Rattus norvegicus Ncor1 Nuclear receptor co-repressor 1 [A0A0G2K2B4]

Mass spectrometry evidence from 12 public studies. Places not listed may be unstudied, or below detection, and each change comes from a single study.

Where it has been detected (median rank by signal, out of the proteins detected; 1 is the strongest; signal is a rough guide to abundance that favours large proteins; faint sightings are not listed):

submandibular gland | #1400 of 4700 (1 study)
INS-1E cells | #2200 of 10000 (1 study)
INS-1 cells | #2100 of 5000 (1 study)
PC12 cells | #2100 of 3900 (1 study)
thymus | #2500 of 3800 (1 study)
bone marrow mesenchymal stromal cells | #3500 of 7300 (1 study)
R28 cells | #2900 of 4200 (1 study)
cultured neuronal cells | #3600 of 6300 (1 study)
nucleus accumbens | #3500 of 5900 (2 studies, 3200 to 3900)
heart | #4400 of 6700 (1 study)

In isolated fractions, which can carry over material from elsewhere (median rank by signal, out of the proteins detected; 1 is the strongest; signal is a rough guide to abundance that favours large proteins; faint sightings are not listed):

INS-1E cells, membranes | #1500 of 9300 (1 study)
INS-1E cells, nucleus | #2000 of 9300 (1 study)

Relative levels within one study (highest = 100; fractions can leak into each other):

fractions of INS-1E cells: membranes 100, nucleus 81, whole 62, cytoplasm 42

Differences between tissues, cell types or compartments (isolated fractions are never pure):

Rattus norvegicus INS-1E cells; cytoplasm vs total lysate: 2-fold lower (n=3)

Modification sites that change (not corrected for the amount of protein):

S77 phosphorylation (Q9WUB5): differentiated rat L6 myotubes; hyperosmotic stress vs untreated: 1.5-fold lower (n=3)